**Protein PDC2 (PDC2), Saccharomyces cerevisiae**

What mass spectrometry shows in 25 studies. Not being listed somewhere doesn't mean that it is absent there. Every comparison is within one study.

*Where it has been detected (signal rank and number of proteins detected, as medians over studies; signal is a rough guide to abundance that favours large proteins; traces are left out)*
- cultured cells: #2200 of 3800 (20 studies, middle half 1900 to 2500)

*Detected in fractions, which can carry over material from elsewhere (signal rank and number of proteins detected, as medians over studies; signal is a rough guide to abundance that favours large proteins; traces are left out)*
- cultured cells, chromatin: #940 of 4300 (2 studies, 680 to 1200)

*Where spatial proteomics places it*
- nucleus: yeast cells

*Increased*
- Saccharomyces cerevisiae P1 strain colonies grown 4 days on GMA medium | psr1 psr2 double deletion vs wild type | 2× (n=3)

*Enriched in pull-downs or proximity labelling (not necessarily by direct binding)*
- GFP-trap pull-downs from Saccharomyces cerevisiae W303 cells | Mcm4-GFP pull-down vs untagged control, both untreated | 3.2× (n=4)
- GFP-trap pull-downs from Saccharomyces cerevisiae W303 cells | Mcm4-GFP pull-down vs untagged control, both with MMS | 4.4× (n=3)

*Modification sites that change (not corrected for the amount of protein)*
- S684 phosphorylation (P32896): Saccharomyces cerevisiae BY4741 cells | starvation vs exponential growth | 3.5× higher (n=2)